1-Pyrroline-5-carboxylic acid

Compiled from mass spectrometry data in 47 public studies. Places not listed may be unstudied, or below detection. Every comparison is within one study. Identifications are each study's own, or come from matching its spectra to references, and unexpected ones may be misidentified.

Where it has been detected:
- blood plasma (Homo sapiens): 11 studies
- blood serum (Homo sapiens): 4 studies
- cecal contents (Mus musculus): 3 studies
- liver (Mus musculus): 3 studies
- blood serum (Mus musculus): 3 studies
- cerebrospinal fluid (Homo sapiens): 2 studies
- feces (Homo sapiens): 2 studies
- blood plasma (Mus musculus): 2 studies
- gastrocnemius muscle (Mus musculus): 2 studies
- blood plasma (Rattus norvegicus): 2 studies
- whole animal (Caenorhabditis elegans): 1 study
- MDCK cells (Canis lupus familiaris): 1 study
- blood serum (Homo sapiens with Plasmodium falciparum): 1 study
- liver (Homo sapiens): 1 study
- urine (Homo sapiens): 1 study
- fallopian tube epithelial cells (Homo sapiens): 1 study
- ovarian cancer cells (Homo sapiens): 1 study
- A549 cells (Homo sapiens): 1 study
- T cells (Homo sapiens): 1 study
- IMR-90 cells (Homo sapiens): 1 study
- cecal contents (Mus musculus with Clostridioides difficile): 1 study
- feces (Mus musculus): 1 study
- blood plasma (Mus musculus with Plasmodium chabaudi): 1 study
- kidney (Mus musculus): 1 study
- cecum (Mus musculus with Escherichia coli): 1 study
- cecum (Mus musculus): 1 study
- CD8+ T cells (Mus musculus): 1 study
- cultured kidney cells (Mus musculus): 1 study
- colon contents (Mus musculus): 1 study
- colon mucosa (Mus musculus): 1 study
- proximal small intestine contents (Mus musculus): 1 study
- mid small intestine contents (Mus musculus): 1 study
- distal small intestine contents (Mus musculus): 1 study
- extensor digitorum longus muscle (Mus musculus): 1 study
- soleus muscle (Mus musculus): 1 study
- hippocampus (Rattus norvegicus): 1 study
- adult female worms (Schistosoma mansoni): 1 study
- feces (microbial community with Homo sapiens): 1 study

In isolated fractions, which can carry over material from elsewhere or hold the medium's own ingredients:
- culture medium (Mus musculus): 1 study

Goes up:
- Crohn disease vs ulcerative colitis [serum of adult people]: 1.5-fold (n=20)

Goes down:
- doxycycline (endogenous NRF2 knockdown, full-length NRF2 rescue) vs no doxycycline [human A549 lung cancer cells with doxycycline-inducible NRF2 shRNA and shRNA-resistant full-length NRF2]: 1.6-fold (n=4)
- high-dose glucagon infusion 71 h vs before infusion [blood plasma of healthy adults with overweight or obesity]: 1.8-fold (n=10)
- low-dose glucagon vs placebo, both at 71 h of infusion [blood plasma of healthy adults with overweight or obesity]: 1.7-fold (n=10)
- high-dose glucagon vs placebo, both at 71 h of infusion [blood plasma of healthy adults with overweight or obesity]: 2.4-fold (n=10)
- amoxicillin vs vehicle [luminal contents of the cecum of C57BL/6 mice]: 1.7-fold (n=6)
- amoxicillin vs vehicle [luminal contents of the distal small intestine of C57BL/6 mice]: 2.8-fold (n=6)
- Lewis lung carcinoma tumor-bearing vs control [gastrocnemius muscle of 4-month-old male C57BL/6J mice]: 1.7-fold (n=4)
- 11-day hindlimb immobilization vs control [gastrocnemius muscle of 4-month-old male FoxO1,3,4flox/flox mice]: 2-fold (n=4)
- 11-day hindlimb immobilization vs control, in FoxO1,3,4 triple-knockout mice [gastrocnemius muscle of 4-month-old male muscle-specific FoxO1,3,4 triple-knockout mice]: 1.5-fold (n=4)